## Drosophila melanogaster CG8552 (Phosphatidic acid phospholipase A1, isoform D) [X2JDJ3]

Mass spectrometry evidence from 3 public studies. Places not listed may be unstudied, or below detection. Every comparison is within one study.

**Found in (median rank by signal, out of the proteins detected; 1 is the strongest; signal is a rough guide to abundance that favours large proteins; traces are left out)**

  male accessory gland	#860 of 1500 (1 study)
  whole body	#1500 of 3100 (1 study)

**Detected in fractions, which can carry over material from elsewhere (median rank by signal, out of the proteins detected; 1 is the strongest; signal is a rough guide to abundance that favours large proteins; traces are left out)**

  S2 cells, lipid droplets	#1000 of 4100 (1 study)